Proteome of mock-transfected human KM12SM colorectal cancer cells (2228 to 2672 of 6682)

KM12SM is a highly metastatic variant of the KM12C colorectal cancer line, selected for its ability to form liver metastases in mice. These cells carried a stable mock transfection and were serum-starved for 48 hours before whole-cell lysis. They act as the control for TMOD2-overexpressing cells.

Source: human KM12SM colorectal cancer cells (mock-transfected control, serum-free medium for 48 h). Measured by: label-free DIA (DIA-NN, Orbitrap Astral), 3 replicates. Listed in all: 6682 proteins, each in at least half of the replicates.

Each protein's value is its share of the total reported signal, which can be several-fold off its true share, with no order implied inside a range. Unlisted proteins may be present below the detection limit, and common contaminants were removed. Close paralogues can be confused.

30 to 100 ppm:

• AASDHPPT
• AATF
• ABCB7
• ABCC1
• ABHD12
• ABRAXAS2
• ACAA2
• ACAD8
• ACADSB
• ACP6
• ACSF3
• ACSS1
• ADGRG1
• ADK
• ADRM1
• AGFG1
• AGO2
• AIFM2
• AKAP1
• AKT2
• ALG1
• AMY1B/AMY1C/AMY1A/…
• ANXA13
• APPL2
• ARAF
• ARG2
• ARHGEF16
• ARHGEF2
• ARHGEF7
• ARIH1
• ASAP2
• ASCC2
• ASCC3
• ASF1A
• ATP6AP1
• ATP6V1D
• ATPAF1
• AURKB
• AVL9
• BABAM1
• BAG1
• BIN1
• BNIP1
• BOP1
• BRCC3
• BRD4
• C11orf68
• C1GALT1
• C9orf78
• CARS2
• CC2D1B
• CCDC43
• CD151
• CD2AP
• CD63
• CDC34
• CDC42BPB
• CDK5
• CEBPB
• CEMIP2
• CENPU
• CFAP298
• CFDP1
• CGN
• CGNL1
• CHMP7
• CHRAC1
• CLIP1
• CLPB
• CLPP
• CMSS1
• CMTR1
• CNOT9
• COA7
• COG5
• COQ7
• COQ8A
• CPD
• CPSF1
• CRTAP
• CRYBG1
• CSNK1G1
• CSNK2A2
• CSRP1
• CTR9
• DBNL
• DBR1
• DCPS
• DCTN2
• DCTN4
• DCUN1D1
• DCXR
• DDX24
• DDX27
• DDX49
• DDX56
• DFFB
• DHFR
• DHPS
• DHX37
• DIAPH2
• DIDO1
• DIMT1
• DIP2B
• DLG3
• DNAAF5
• DNAJC11
• DNAJC16
• DNASE2
• DNM1
• DOCK5
• DPP9
• DRAP1
• DUSP4
• EARS2
• EEA1
• EFL1
• EFNB1
• EIF2B5
• EIF2D
• EIPR1
• ELAC2
• ELOC
• ELP1
• ERAP1
• ERG28
• ERH
• ERI1
• EXOC1
• EXOSC4
• FAF1
• FAHD2A
• FAM91A1
• FBP1
• FKBP1A
• FMC1
• FNTA
• FUT8
• GALK1
• GATB
• GATD3
• GCA
• GDAP1
• GEMIN2
• GEMIN4
• GEMIN5
• GGT3P/GGT1
• GIT1
• GLA
• GLMN
• GLTP
• GNAI1
• GNL2
• GNL3L
• GNPNAT1
• GOLGA5
• GOLGB1
• GOLPH3L
• GRB10
• GRK2
• GSK3B
• GTF2F1
• GTF3C1
• HACL1
• HAGH
• HDDC2
• HDHD3
• HEATR1
• HEATR3
• HELLS
• HLA-B
• HMGCS2
• HPDL
• HS1BP3
• HS2ST1
• HSD17B11
• IDI1
• ILK
• INTS11
• IPO11
• IVNS1ABP
• JTB
• KDM5C
• KIAA2013
• LACTB
• LAMTOR4
• LEMD2
• LIPA
• LPCAT3
• LRSAM1
• LSM14B
• LSM3
• LSR
• LUC7L
• MAN1A2
• MAP2K1
• MAP3K20
• MARS2
• MDN1
• MEAF6
• MED18
• MFSD1
• MIA3
• MIX23
• MORC2
• MORC3
• MOV10
• MPC2
• MPZL1
• MRI1
• MRPL15
• MRPL16
• MRPL19
• MRPL2
• MRPL3
• MRPL34
• MRPL44
• MRPL9
• MRPS35
• MSH2
• MSH6
• MTFP1
• MTO1
• MTOR
• MTRF1L
• MTX2
• MVK
• MYLK
• NAA20
• NAGK
• NAP1L1
• NARS2
• NAXE
• NCAPG
• NCOR1
• NDC1
• NDUFA12
• NDUFA9
• NDUFAF1
• NDUFB7
• NEBL
• NEDD4L
• NEK9
• NELFCD
• NFATC2IP
• NFKB2
• NIT1
• NOPCHAP1
• NPLOC4
• NPM3
• NRDC
• NSUN4
• NSUN5
• NUDT16
• NUDT16L1
• NUDT19
• NUDT3
• NUFIP2
• NUMB
• NUP107
• NUP43
• OARD1
• OGFOD1
• ORMDL3
• OSGEP
• OXSR1
• P4HA1
• PACSIN3
• PAK1IP1
• PARN
• PARS2
• PCCA
• PCID2
• PCK1
• PCM1
• PDPR
• PDSS2
• PELP1
• PFDN1
• PFDN6
• PGRMC1
• PHC2
• PICALM
• PIGT
• PIGU
• PISD
• PKP4
• PLEKHA6
• PLEKHF2
• PLXNB2
• PMVK
• POF1B
• POLD2
• POLR1A
• POLR2A
• PPIE
• PPIG
• PPM1A
• PPM1H
• PPP1R8
• PPWD1
• PRDM16
• PRKAB1
• PRPS2
• PSMB1
• PSMD10
• PTDSS2
• PTPN23
• PVR
• QSOX2
• RAB13
• RAB23
• RAB6D/RAB6C
• RABGGTA
• RALGAPB
• RALYL
• RAP1GDS1
• RASA1
• RASAL1
• RB1
• RBM19
• RBM41
• RBM42
• RDH13
• REEP4
• RELCH
• RFC3
• RHOT1
• RIC8A
• RNF40
• RPA3
• RPRD1A
• RRP8
• RSRC2
• RUFY1
• RUSF1
• SAP30BP
• SAR1B
• SBNO1
• SCAMP3
• SCAMP4
• SCCPDH
• SCD
• SCYL2
• SDE2
• SDF2
• SDF2L1
• SDF4
• SEC23A
• SEC24A
• SEC24D
• SEH1L
• SEPTIN8
• SETD7
• SF1
• SGTA
• SH3GLB2
• SH3KBP1
• SH3PXD2B
• SHTN1
• SIAE
• SKIC2
• SLC25A15
• SLC27A2
• SLC2A1
• SLC35A1
• SLC37A4
• SLC38A1
• SLC44A1
• SLX9
• SMARCC2
• SMARCD2
• SMARCE1
• SNAP29
• SNTB1
• SPATS2L
• SPTLC2
• SRSF4
• STAT1
• STK26
• STRN3
• STUB1
• STX7
• STX8
• STXBP6
• SUDS3
• SZT2
• TAF1A
• TANC1
• TBC1D24
• TBCD
• THOC1
• THUMPD3
• TJP1
• TK1
• TLE1
• TMEM126A
• TMEM165
• TNIK
• TNPO3
• TNS4
• TOP2A
• TOR1AIP2
• TP53BP1
• TP53BP2
• TP53RK
• TRAM1
• TRIM15
• TRMT11
• TRMT1L
• TRMT5
• TRUB1
• TSPAN6
• TSSC4
• TTC1
• TUBB2A
• TXLNG
• UBA5
• UBE2T
• UFC1
• UHRF1
• USP24
• UTP14A
• UTP6
• VASP
• VAV2
• VLDLR
• VWA8
• WASH3P/WASH2P
• WDHD1
• WDR11
• WDR43
• WWC1
• WWC3
• XPO4
• XPO6
• XRCC1
• YME1L1
• ZC3HAV1
• ZFAND1
• ZFYVE19
• ZNF112
• ZNF598
• ZNF622
• ZNG1A